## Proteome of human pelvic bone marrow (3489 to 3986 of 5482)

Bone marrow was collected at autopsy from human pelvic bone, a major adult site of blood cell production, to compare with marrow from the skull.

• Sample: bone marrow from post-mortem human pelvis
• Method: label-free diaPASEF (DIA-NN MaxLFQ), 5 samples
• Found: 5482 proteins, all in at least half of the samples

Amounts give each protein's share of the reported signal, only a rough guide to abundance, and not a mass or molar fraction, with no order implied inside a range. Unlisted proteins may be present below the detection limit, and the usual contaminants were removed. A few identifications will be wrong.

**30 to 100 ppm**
AAAS (Aladin); ABHD10 (Palmitoyl-protein thioesterase ABHD10, mitochondrial); ABHD5 (1-acylglycerol-3-phosphate O-acyltransferase ABHD5); ABRACL (Costars family protein ABRACL); ACAN (Aggrecan core protein); ACOT1 (Acyl-coenzyme A thioesterase 1); ACOT7 (Cytosolic acyl coenzyme A thioester hydrolase); ACSM2A/ACSM2B (Acyl-coenzyme A synthetase ACSM2A, mitochondrial); ACSS2 (Acetyl-coenzyme A synthetase, cytoplasmic); ADA (Adenosine deaminase); ADARB1 (Double-stranded RNA-specific editase 1); ADCY7 (Adenylate cyclase type 7); AFG2B (ATPase family gene 2 protein homolog B); AGAP2 (Arf-GAP with GTPase, ANK repeat and PH domain-containing protein 2); AGPAT1 (1-acyl-sn-glycerol-3-phosphate acyltransferase alpha); AGPS (Alkyldihydroxyacetonephosphate synthase, peroxisomal); AGTPBP1 (Cytosolic carboxypeptidase 1); AGTRAP (Type-1 angiotensin II receptor-associated protein); AIDA (Axin interactor, dorsalization-associated protein); AKT2 (RAC-beta serine/threonine-protein kinase); ALDH1L1 (Cytosolic 10-formyltetrahydrofolate dehydrogenase); ALG2 (Alpha-1,3/1,6-mannosyltransferase ALG2); ANAPC4 (Anaphase-promoting complex subunit 4); ANAPC7 (Anaphase-promoting complex subunit 7); ANKRD17/ANKHD1 (Ankyrin repeat domain-containing protein 17); ANKRD44 (Serine/threonine-protein phosphatase 6 regulatory ankyrin repeat subunit B); ANO6 (Anoctamin-6); ANP32E (Acidic leucine-rich nuclear phosphoprotein 32 family member E); AP3M1 (AP-3 complex subunit mu-1).
APOBEC3A/APOBEC3B (DNA dC->dU-editing enzyme APOBEC-3A); ARFGEF2 (Brefeldin A-inhibited guanine nucleotide-exchange protein 2); ARL3 (ADP-ribosylation factor-like protein 3); ARSA (Arylsulfatase A); ATG4B (Cysteine protease ATG4B); ATM (Serine-protein kinase ATM); ATP5PF (ATP synthase peripheral stalk subunit F6, mitochondrial); ATP6AP2 (Renin receptor); ATP6V0A2 (V-type proton ATPase 116 kDa subunit a 2); ATP6V0D2 (V-type proton ATPase subunit d 2); ATXN10 (Ataxin-10); B3GAT3 (Galactosylgalactosylxylosylprotein 3-beta-glucuronosyltransferase 3); BCL2L15 (Bcl-2-like protein 15); BIN1 (Myc box-dependent-interacting protein 1); BLOC1S4 (Biogenesis of lysosome-related organelles complex 1 subunit 4); BPHL (Serine hydrolase BPHL); C1GALT1 (Glycoprotein-N-acetylgalactosamine 3-beta-galactosyltransferase 1); C2CD5 (C2 domain-containing protein 5); C6 (Complement component C6); C6orf89 (Bombesin receptor-activated protein C6orf89); C8G (Complement component C8 gamma chain); CA4 (Carbonic anhydrase 4); CALCOCO2 (Calcium-binding and coiled-coil domain-containing protein 2); CALD1 (Caldesmon); CAMK1 (Calcium/calmodulin-dependent protein kinase type 1); CARD6 (Caspase recruitment domain-containing protein 6); CARMIL1 (F-actin-uncapping protein LRRC16A); CASP2 (Caspase-2); CC2D1A (Coiled-coil and C2 domain-containing protein 1A).
CCDC124 (Coiled-coil domain-containing protein 124); CD33 (Myeloid cell surface antigen CD33); CD84 (SLAM family member 5); CDC23 (Cell division cycle protein 23 homolog); CDC42BPB (Serine/threonine-protein kinase MRCK beta); CDCA8 (Borealin); CENPC (Centromere protein C); CEP76 (Centrosomal protein of 76 kDa); CEP83 (Centrosomal protein of 83 kDa); CEP97 (Centrosomal protein of 97 kDa); CERS2 (Ceramide synthase 2); CFAP45 (Cilia- and flagella-associated protein 45); CHAMP1 (Chromosome alignment-maintaining phosphoprotein 1); CHD1L (Chromodomain-helicase-DNA-binding protein 1-like); CHKB (Choline/ethanolamine kinase); CHMP7 (Charged multivesicular body protein 7); CHORDC1 (Cysteine and histidine-rich domain-containing protein 1); CIAO3 (Cytosolic iron-sulfur assembly component 3); CIAPIN1 (Anamorsin); CILP (Cartilage intermediate layer protein 1); CLASP1 (CLIP-associating protein 1); CLPB (Mitochondrial disaggregase); CLPX (ATP-dependent clpX-like chaperone, mitochondrial); CLUH (Clustered mitochondria protein homolog); COG4 (Conserved oligomeric Golgi complex subunit 4); COLEC12 (Collectin-12); COMMD8 (COMM domain-containing protein 8); CRELD2 (Protein disulfide isomerase CRELD2); CRTAP (Cartilage-associated protein).
CRYBG1 (Beta/gamma crystallin domain-containing protein 1); CSAD (Cysteine sulfinic acid decarboxylase); CSNK1D (Casein kinase I isoform delta); CSNK2A2 (Casein kinase II subunit alpha'); CSTF2T (Cleavage stimulation factor subunit 2 tau variant); CSTF3 (Cleavage stimulation factor subunit 3); CTDP1 (RNA polymerase II subunit A C-terminal domain phosphatase); CWC22 (Pre-mRNA-splicing factor CWC22 homolog); CYRIA (CYFIP-related Rac1 interactor A); DDX27 (Probable ATP-dependent RNA helicase DDX27); DDX3Y (ATP-dependent RNA helicase DDX3Y); DDX54 (ATP-dependent RNA helicase DDX54); DEFA4 (Defensin alpha 4); DGKA (Diacylglycerol kinase alpha); DHRS1 (Dehydrogenase/reductase SDR family member 1); DHRS11 (Dehydrogenase/reductase SDR family member 11); DHX29 (ATP-dependent RNA helicase DHX29); DHX37 (Probable ATP-dependent RNA helicase DHX37); DMAP1 (DNA methyltransferase 1-associated protein 1); DMXL2 (DmX-like protein 2); DNAJA3 (DnaJ homolog subfamily A member 3, mitochondrial); DOK1 (Docking protein 1); DOP1B (Protein DOP1B); DPY30 (Protein dpy-30 homolog); DPYSL3 (Dihydropyrimidinase-related protein 3); DRG1 (Developmentally-regulated GTP-binding protein 1); ECE1 (Endothelin-converting enzyme 1); ECHDC3 (Enoyl-CoA hydratase domain-containing protein 3, mitochondrial); EDC3 (Enhancer of mRNA-decapping protein 3).
EDEM2 (ER degradation-enhancing alpha-mannosidase-like protein 2); EGFR (Epidermal growth factor receptor); EHHADH (Peroxisomal bifunctional enzyme); EIF1AD (Probable RNA-binding protein EIF1AD); EIF2AK4 (eIF-2-alpha kinase GCN2); EIF2D (Eukaryotic translation initiation factor 2D); EIF4H (Eukaryotic translation initiation factor 4H); ELP3 (Elongator complex protein 3); EMB (Embigin); EMC2 (ER membrane protein complex subunit 2); EMC8 (ER membrane protein complex subunit 8); EML2 (Echinoderm microtubule-associated protein-like 2); ENG (Endoglin); EPDR1 (Mammalian ependymin-related protein 1); EPS15L1 (Epidermal growth factor receptor substrate 15-like 1); ERBIN (Erbin); ERLIN1 (Erlin-1); ETHE1 (Persulfide dioxygenase ETHE1, mitochondrial); EXOC3 (Exocyst complex component 3); EXOSC10 (Exosome complex component 10); FAM20B (Glycosaminoglycan xylosylkinase); FAM91A1 (Protein FAM91A1); FBXO7 (F-box only protein 7); FCGR3B/FCGR3A (Low affinity immunoglobulin gamma Fc region receptor III-B); FCSK (L-fucose kinase); FDXR (NADPH:adrenodoxin oxidoreductase, mitochondrial); FGD2 (FYVE, RhoGEF and PH domain-containing protein 2); FIS1 (Mitochondrial fission 1 protein); FMOD (Fibromodulin).
FN3KRP (Ketosamine-3-kinase); FNBP4 (Formin-binding protein 4); FRG1 (Protein FRG1); FUNDC2 (FUN14 domain-containing protein 2); FYTTD1 (UAP56-interacting factor); G3BP2 (Ras GTPase-activating protein-binding protein 2); GALNT2 (Polypeptide N-acetylgalactosaminyltransferase 2); GALT (Galactose-1-phosphate uridylyltransferase); GAS7 (Growth arrest-specific protein 7); GDI1 (Rab GDP dissociation inhibitor alpha); GFM2 (Ribosome-releasing factor 2, mitochondrial); GHDC (GH3 domain-containing protein); GINS2 (DNA replication complex GINS protein PSF2); GINS3 (DNA replication complex GINS protein PSF3); GINS4 (DNA replication complex GINS protein SLD5); GIT1 (ARF GTPase-activating protein GIT1); GLRX5 (Glutaredoxin-related protein 5, mitochondrial); GLYR1 (Cytokine-like nuclear factor N-PAC); GNG2 (Guanine nucleotide-binding protein G(I)/G(S)/G(O) subunit gamma-2); GNG5 (Guanine nucleotide-binding protein G(I)/G(S)/G(O) subunit gamma-5); GNL1 (Guanine nucleotide-binding protein-like 1); GNL3 (Guanine nucleotide-binding protein-like 3); GOLGA5 (Golgin subfamily A member 5); GOPC (Golgi-associated PDZ and coiled-coil motif-containing protein); GPCPD1 (Glycerophosphocholine phosphodiesterase GPCPD1); GPX4 (Phospholipid hydroperoxide glutathione peroxidase GPX4); GSTM2 (Glutathione S-transferase Mu 2); GTF3C4 (General transcription factor 3C polypeptide 4); GTF3C5 (General transcription factor 3C polypeptide 5).
HAUS6 (HAUS augmin-like complex subunit 6); HAX1 (HCLS1-associated protein X-1); HECTD3 (E3 ubiquitin-protein ligase HECTD3); HLTF (Helicase-like transcription factor); HMG20B (SWI/SNF-related matrix-associated actin-dependent regulator of chromatin subfamily E member 1-related); HMOX2 (Heme oxygenase 2); HOOK3 (Protein Hook homolog 3); HPSE (Heparanase); IBA57 (Iron-sulfur cluster assembly factor IBA57, mitochondrial); ICAM1 (Intercellular adhesion molecule 1); IFI35 (Interferon-induced 35 kDa protein); IFIT1 (Antiviral innate immune response effector IFIT1); IFT122 (Intraflagellar transport protein 122 homolog); IGFALS (Insulin-like growth factor-binding protein complex acid labile subunit); IGHV2-70D (Immunoglobulin heavy variable 2-70D); IGHV3-30/IGHV3-30-5 (Immunoglobulin heavy variable 3-30); IGHV3-7 (Immunoglobulin heavy variable 3-7); IGLV3-21 (Immunoglobulin lambda variable 3-21); IMPA2 (Inositol monophosphatase 2); IMPACT (Protein IMPACT); IRF4 (Interferon regulatory factor 4); IRF5 (Interferon regulatory factor 5); ISOC2 (Isochorismatase domain-containing protein 2); ITGA4 (Integrin alpha-4); ITGAV (Integrin alpha-V); ITGAX (Integrin alpha-X); ITIH3 (Inter-alpha-trypsin inhibitor heavy chain H3); ITIH5 (Inter-alpha-trypsin inhibitor heavy chain H5); ITPR2 (Inositol 1,4,5-trisphosphate-gated calcium channel ITPR2).
ITPR3 (Inositol 1,4,5-trisphosphate-gated calcium channel ITPR3); JAK1 (Tyrosine-protein kinase JAK1); KDM2A (Lysine-specific demethylase 2A); KIFC1 (Kinesin-like protein KIFC1); KLC4 (Kinesin light chain 4); KPNA1 (Importin subunit alpha-5); KPNA6 (Importin subunit alpha-7); KRR1 (KRR1 small subunit processome component homolog); LGALS8 (Galectin-8); LILRB2 (Leukocyte immunoglobulin-like receptor subfamily B member 2); LRCH3 (DISP complex protein LRCH3); LRRC20 (Leucine-rich repeat-containing protein 20); LRRFIP1 (Leucine-rich repeat flightless-interacting protein 1); LSM12 (Protein LSM12); LY75 (Lymphocyte antigen 75); LYRM4 (LYR motif-containing protein 4); LYVE1 (Lymphatic vessel endothelial hyaluronic acid receptor 1); MAN1A1 (Mannosyl-oligosaccharide 1,2-alpha-mannosidase IA); MANBA (Beta-mannosidase); MAP4K1 (Mitogen-activated protein kinase kinase kinase kinase 1); MDC1 (Mediator of DNA damage checkpoint protein 1); MED10 (Mediator of RNA polymerase II transcription subunit 10); MED27 (Mediator of RNA polymerase II transcription subunit 27); METAP1 (Methionine aminopeptidase 1); MICALL2 (MICAL-like protein 2); MICU1 (Calcium uptake protein 1, mitochondrial); MIX23 (Protein MIX23); MLH1 (DNA mismatch repair protein Mlh1); MME (Neprilysin).
MMP2 (72 kDa type IV collagenase); MMP25 (Matrix metalloproteinase-25); MON2 (Protein MON2 homolog); MORC3 (MORC family CW-type zinc finger protein 3); MPRIP (Myosin phosphatase Rho-interacting protein); MRI1 (Methylthioribose-1-phosphate isomerase); MROH1 (Maestro heat-like repeat-containing protein family member 1); MRPL18 (Large ribosomal subunit protein uL18m); MRPL4 (Large ribosomal subunit protein uL4m); MRPL43 (Large ribosomal subunit protein mL43); MRPL48 (Large ribosomal subunit protein mL48); MRPL50 (Large ribosomal subunit protein mL50); MRPL57 (Large ribosomal subunit protein mL63); MRPS17 (Small ribosomal subunit protein uS17m); MRPS18B (Small ribosomal subunit protein mS40); MRPS35 (Small ribosomal subunit protein mS35); MSRB3 (Methionine-R-sulfoxide reductase B3); MTA1 (Metastasis-associated protein MTA1); MTMR3 (Phosphatidylinositol-3,5-bisphosphate 3-phosphatase MTMR3); MTRF1 (Peptide chain release factor 1, mitochondrial); MTX2 (Metaxin-2); MYBPC1 (Myosin-binding protein C, slow-type); MYO9A (Unconventional myosin-IXa); N4BP1 (NEDD4-binding protein 1); NACC1 (Nucleus accumbens-associated protein 1); NBN (Nibrin); NCAM1 (Neural cell adhesion molecule 1); NCAPH2 (Condensin-2 complex subunit H2); NCK2 (Cytoplasmic protein NCK2).
NCKAP1 (Nck-associated protein 1); NDEL1/NDE1 (Nuclear distribution protein nudE-like 1); NDUFA10 (NADH dehydrogenase [ubiquinone] 1 alpha subcomplex subunit 10, mitochondrial); NDUFAF1 (Complex I intermediate-associated protein 30, mitochondrial); NDUFB8 (NADH dehydrogenase [ubiquinone] 1 beta subcomplex subunit 8, mitochondrial); NDUFB9 (NADH dehydrogenase [ubiquinone] 1 beta subcomplex subunit 9); NECTIN1 (Nectin-1); NEIL1 (Endonuclease 8-like 1); NEK1 (Serine/threonine-protein kinase Nek1); NEK7 (Serine/threonine-protein kinase Nek7); NELFB (Negative elongation factor B); NFS1 (Cysteine desulfurase); NHERF1 (Na(+)/H(+) exchange regulatory cofactor NHE-RF1); NHLRC2 (NHL repeat-containing protein 2); NID2 (Nidogen-2); NKIRAS2 (NF-kappa-B inhibitor-interacting Ras-like protein 2); NOLC1 (Nucleolar and coiled-body phosphoprotein 1); NOP10 (H/ACA ribonucleoprotein complex subunit 3); NOP9 (Nucleolar protein 9); NPL (N-acetylneuraminate lyase); NR2C2AP (Nuclear receptor 2C2-associated protein); NRF1 (Nuclear respiratory factor 1); NRP1 (Neuropilin-1); NUDT5 (ADP-sugar pyrophosphatase); NUMB (Protein numb homolog); NUP133 (Nuclear pore complex protein Nup133); NUP153 (Nuclear pore complex protein Nup153); NUP43 (Nucleoporin Nup43); NUP50 (Nuclear pore complex protein Nup50).
NUSAP1 (Nucleolar and spindle-associated protein 1); ODR4 (Protein odr-4 homolog); OGFR (Opioid growth factor receptor); OMD (Osteomodulin); OPTN (Optineurin); ORC2 (Origin recognition complex subunit 2); OS9 (Protein OS-9); OSCAR (Osteoclast-associated immunoglobulin-like receptor); OTUD5 (OTU domain-containing protein 5); OTUD6B (Deubiquitinase OTUD6B); OXCT1 (Succinyl-CoA:3-ketoacid coenzyme A transferase 1, mitochondrial); P4HA2 (Prolyl 4-hydroxylase subunit alpha-2); PACS2 (Phosphofurin acidic cluster sorting protein 2); PAPSS1 (Bifunctional 3'-phosphoadenosine 5'-phosphosulfate synthase 1); PARP2 (Poly [ADP-ribose] polymerase 2); PATL1 (Protein PAT1 homolog 1); PBK (Lymphokine-activated killer T-cell-originated protein kinase); PCIF1 (mRNA (2'-O-methyladenosine-N(6)-)-methyltransferase); PCNP (PEST proteolytic signal-containing nuclear protein); PCNT (Pericentrin); PDF (Peptide deformylase, mitochondrial); PDXDC1 (Pyridoxal-dependent decarboxylase domain-containing protein 1); PDZD8 (PDZ domain-containing protein 8); PEAK1 (Inactive tyrosine-protein kinase PEAK1); PELP1 (Proline-, glutamic acid- and leucine-rich protein 1); PEX16 (Peroxisomal membrane protein PEX16); PFKFB2 (6-phosphofructo-2-kinase/fructose-2,6-bisphosphatase 2); PGLYRP2 (N-acetylmuramoyl-L-alanine amidase); PIGS (GPI-anchor transamidase component PIGS).
PLCB2 (1-phosphatidylinositol 4,5-bisphosphate phosphodiesterase beta-2); PLRG1 (Pleiotropic regulator 1); PNKP (Bifunctional polynucleotide phosphatase/kinase); PNPLA2 (Patatin-like phospholipase domain-containing protein 2); PNPLA6 (Patatin-like phospholipase domain-containing protein 6); PNPLA8 (Calcium-independent phospholipase A2-gamma); POLE2 (DNA polymerase epsilon subunit 2); POLR3A (DNA-directed RNA polymerase III subunit RPC1); PPIL2 (RING-type E3 ubiquitin-protein ligase PPIL2); PPP1R8 (Nuclear inhibitor of protein phosphatase 1); PPP2R1B (Serine/threonine-protein phosphatase 2A 65 kDa regulatory subunit A beta isoform); PRPF39 (Pre-mRNA-processing factor 39); PRRC1 (Protein PRRC1); PSD4 (PH and SEC7 domain-containing protein 4); PSMD4 (26S proteasome non-ATPase regulatory subunit 4); PSTPIP1 (Proline-serine-threonine phosphatase-interacting protein 1); PTGFRN (Prostaglandin F2 receptor negative regulator); PTGIS (Prostacyclin synthase); PTMA (Prothymosin alpha); PTPN12 (Tyrosine-protein phosphatase non-receptor type 12); PYCR1 (Pyrroline-5-carboxylate reductase 1, mitochondrial); QNG1 (Queuosine 5'-phosphate N-glycosylase/hydrolase); RAB11FIP3 (Rab11 family-interacting protein 3); RAB2B (Ras-related protein Rab-2B); RAB8A (Ras-related protein Rab-8A); RABEP1 (Rab GTPase-binding effector protein 1); RABEP2 (Rab GTPase-binding effector protein 2); RABGEF1 (Rab5 GDP/GTP exchange factor); RABGGTA (Geranylgeranyl transferase type-2 subunit alpha).
RAF1/ARAF/BRAF (RAF proto-oncogene serine/threonine-protein kinase); RCOR1 (REST corepressor 1); RDH11 (Retinol dehydrogenase 11); RFTN1 (Raftlin); RGS14 (Regulator of G-protein signaling 14); RHOA (Transforming protein RhoA); RIN3 (Ras and Rab interactor 3); RIPOR1 (Rho family-interacting cell polarization regulator 1); RMND5A (E3 ubiquitin-protein transferase RMND5A); RNF167 (E3 ubiquitin-protein ligase RNF167); ROGDI (Protein rogdi homolog); RPS27L (Ribosomal protein eS27-like); RPS6KA4 (Ribosomal protein S6 kinase alpha-4); RTN2 (Reticulon-2); RTN4IP1 (NAD(P)H oxidoreductase RTN4IP1, mitochondrial); RUSF1 (RUS family member 1); S100B (Protein S100-B); SAMSN1 (SAM domain-containing protein SAMSN-1); SBNO1 (Protein strawberry notch homolog 1); SCAF4 (SR-related and CTD-associated factor 4); SDAD1 (Protein SDA1 homolog); SDF4 (45 kDa calcium-binding protein); SEC62 (Translocation protein SEC62); SELENOH (Selenoprotein H); SEPHS1 (Selenide, water dikinase 1); SEPTIN8 (Septin-8); SERPINA11 (Serpin A11); SFXN2 (Sideroflexin-2); SIRPB1 (Signal-regulatory protein beta-1).
SLC12A6 (Solute carrier family 12 member 6); SLC17A5 (Sialin); SLC43A3 (Equilibrative nucleobase transporter 1); SMG1 (Serine/threonine-protein kinase SMG1); SMPDL3B (Acid sphingomyelinase-like phosphodiesterase 3b); SNAP29 (Synaptosomal-associated protein 29); SNTB1 (Beta-1-syntrophin); SNW1 (SNW domain-containing protein 1); SNX20 (Sorting nexin-20); SNX33 (Sorting nexin-33); SOD3 (Extracellular superoxide dismutase [Cu-Zn]); SORT1 (Sortilin); SOWAHD (Ankyrin repeat domain-containing protein SOWAHD); SP100 (Nuclear autoantigen Sp-100); SPEN (Msx2-interacting protein); SRSF11 (Serine/arginine-rich splicing factor 11); SRXN1 (Sulfiredoxin-1); STAM (Signal transducing adapter molecule 1); STAMBP (STAM-binding protein); STAU1 (Double-stranded RNA-binding protein Staufen homolog 1); STBD1 (Starch-binding domain-containing protein 1); STK26 (Serine/threonine-protein kinase 26); STK38 (Serine/threonine-protein kinase 38); SULT1A1 (Sulfotransferase 1A1); SUMO1P1 (Small ubiquitin-related modifier 5); SUPT5H (Transcription elongation factor SPT5); SUPV3L1 (ATP-dependent RNA helicase SUPV3L1, mitochondrial); SYNJ2BP (Synaptojanin-2-binding protein); TAB1 (TGF-beta-activated kinase 1 and MAP3K7-binding protein 1).
TAF5 (Transcription initiation factor TFIID subunit 5); TAGLN (Transgelin); TAOK1 (Serine/threonine-protein kinase TAO1); TAP1 (Antigen peptide transporter 1); TARM1 (T-cell-interacting, activating receptor on myeloid cells protein 1); TBC1D10A (TBC1 domain family member 10A); TBC1D10C (Carabin); TBC1D13 (TBC1 domain family member 13); TBC1D17 (TBC1 domain family member 17); TBL2 (Transducin beta-like protein 2); TBL3 (Transducin beta-like protein 3); TCL1A (T-cell leukemia/lymphoma protein 1A); TEX2 (Testis-expressed protein 2); TFDP1 (Transcription factor Dp-1); THNSL1 (Threonine synthase-like 1); THOC6 (THO complex subunit 6); THUMPD1 (THUMP domain-containing protein 1); THUMPD3 (tRNA (guanine(6)-N(2))-methyltransferase THUMP3); TK2 (Thymidine kinase 2, mitochondrial); TM9SF1 (Transmembrane 9 superfamily member 1); TMED2 (Transmembrane emp24 domain-containing protein 2); TMEM131L (Transmembrane protein 131-like); TMEM160 (Transmembrane protein 160); TMEM167A (Protein kish-A); TNFAIP8L2 (Tumor necrosis factor alpha-induced protein 8-like protein 2); TNFSF13 (Tumor necrosis factor ligand superfamily member 13); TOE1 (Target of EGR1 protein 1); TOR3A (Torsin-3A); TP53RK (EKC/KEOPS complex subunit TP53RK).
TPM2 (Tropomyosin beta chain); TRA2A (Transformer-2 protein homolog alpha); TRADD (Tumor necrosis factor receptor type 1-associated DEATH domain protein); TRAFD1 (TRAF-type zinc finger domain-containing protein 1); TRAPPC10 (Trafficking protein particle complex subunit 10); TRAPPC11 (Trafficking protein particle complex subunit 11); TRAPPC12 (Trafficking protein particle complex subunit 12); TRIM14 (Tripartite motif-containing protein 14); TRIM16 (Tripartite motif-containing protein 16); TRIM33 (E3 ubiquitin-protein ligase TRIM33); TRIP4 (Activating signal cointegrator 1); TRIR (Telomerase RNA component interacting RNase); TRMT1L (tRNA (guanine(27)-N(2))-dimethyltransferase); TRMT6 (tRNA (adenine(58)-N(1))-methyltransferase non-catalytic subunit TRM6); TSG101 (Tumor susceptibility gene 101 protein); TSR1 (Pre-rRNA-processing protein TSR1 homolog); TUBA8 (Tubulin alpha-8 chain); TUBB8 (Tubulin beta-8 chain); TUBGCP4 (Gamma-tubulin complex component 4); TXN2 (Thioredoxin, mitochondrial); TXNDC9 (Thioredoxin domain-containing protein 9); UBA3 (NEDD8-activating enzyme E1 catalytic subunit); UBR1 (E3 ubiquitin-protein ligase UBR1); UBR5 (E3 ubiquitin-protein ligase UBR5); UBR7 (Putative E3 ubiquitin-protein ligase UBR7); UBXN1 (UBX domain-containing protein 1); UCHL3 (Ubiquitin carboxyl-terminal hydrolase isozyme L3); UFC1 (Ubiquitin-fold modifier-conjugating enzyme 1); UFSP2 (Ufm1-specific protease 2).
UHRF1 (E3 ubiquitin-protein ligase UHRF1); UQCR10 (Cytochrome b-c1 complex subunit 9); USP48 (Ubiquitin carboxyl-terminal hydrolase 48); USP8 (Ubiquitin carboxyl-terminal hydrolase 8); UTP20 (Small subunit processome component 20 homolog); UXS1 (UDP-glucuronic acid decarboxylase 1); VIPAS39 (Spermatogenesis-defective protein 39 homolog); VPS26B (Vacuolar protein sorting-associated protein 26B); VPS26C (Vacuolar protein sorting-associated protein 26C); VPS41 (Vacuolar protein sorting-associated protein 41 homolog); VPS51 (Vacuolar protein sorting-associated protein 51 homolog); VPS8 (Vacuolar protein sorting-associated protein 8 homolog); WASH3P/WASH2P (Putative WAS protein family homolog 3); WDHD1 (WD repeat and HMG-box DNA-binding protein 1); WDR12 (Ribosome biogenesis protein WDR12); WDR36 (WD repeat-containing protein 36); WDR6 (tRNA (34-2'-O)-methyltransferase regulator WDR6); WDR7 (WD repeat-containing protein 7); WDR70 (WD repeat-containing protein 70); WDR77 (Methylosome protein WDR77); WEE1 (Wee1-like protein kinase); WRN (Bifunctional 3'-5' exonuclease/ATP-dependent helicase WRN); XPO4 (Exportin-4); XPO5 (Exportin-5); ZAP70 (Tyrosine-protein kinase ZAP-70); ZC3H7B (Zinc finger CCCH domain-containing protein 7B); ZC3HC1 (Zinc finger C3HC-type protein 1); ZNF131 (Zinc finger protein 131); ZNF318 (Zinc finger protein 318).
ZNF451 (E3 SUMO-protein ligase ZNF451); ZNF629 (Zinc finger protein 629); ZPR1 (Zinc finger protein ZPR1); ZRANB2 (Zinc finger Ran-binding domain-containing protein 2); ZWINT (Outer kinetochore KNL1 complex subunit ZWINT).